**Ribosomal protein S5 (RPS5), Canis lupus**

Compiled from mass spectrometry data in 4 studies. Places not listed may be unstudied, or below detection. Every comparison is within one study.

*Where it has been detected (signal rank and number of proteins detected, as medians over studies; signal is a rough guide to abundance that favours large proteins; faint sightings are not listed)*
- mammary tumor; #160 of 2000 (1 study)
- endothelial colony-forming cells; #330 of 7200 (1 study)

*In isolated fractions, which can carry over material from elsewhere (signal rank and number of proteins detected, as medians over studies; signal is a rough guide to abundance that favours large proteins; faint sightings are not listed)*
- dog uterine stromal cells, extracellular vesicles; #310 of 2200 (1 study)

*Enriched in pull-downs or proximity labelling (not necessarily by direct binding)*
- Pals1-APEX2-EGFP (0 min) vs NES-APEX2 control — streptavidin pull-downs of APEX2 proximity-labelled proteins from MDCK-II cells — 2.7× (n=4)